Title: Danio rerio rtn1b Reticulon

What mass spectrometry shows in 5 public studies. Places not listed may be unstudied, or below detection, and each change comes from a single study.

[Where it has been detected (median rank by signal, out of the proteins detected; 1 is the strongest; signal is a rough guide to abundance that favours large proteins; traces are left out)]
- telencephalon: no. 120 of 700 (1 study)
- tectum and habenula: no. 180 of 720 (1 study)
- medulla oblongata: no. 160 of 580 (1 study)
- larva: no. 600 of 1300 (1 study)
- eye: no. 1600 of 2700 (1 study)
- atrium: no. 2300 of 5300 (1 study)
- larval trunk: no. 2600 of 5700 (1 study)
- ventricle: no. 2900 of 5000 (1 study)

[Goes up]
- whole eyes of adult zebrafish; bbs1 knockout vs wild type: 2.4-fold (n=4)